== Rattus norvegicus Cdh9, Cadherin 9 ==

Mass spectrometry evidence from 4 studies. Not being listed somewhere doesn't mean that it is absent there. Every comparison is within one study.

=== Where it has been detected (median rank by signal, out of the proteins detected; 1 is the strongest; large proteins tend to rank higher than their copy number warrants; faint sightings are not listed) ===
  neurointermediate lobe of pituitary [rank 2400 of 7400 (2 studies, 2300 to 2500)]
  frontal cortex [rank 4000 of 6700 (1 study)]

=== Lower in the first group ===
  hippocampus of 8.5-month-old male rats | NHE6 knockout vs wild type | 1.4x (n=7)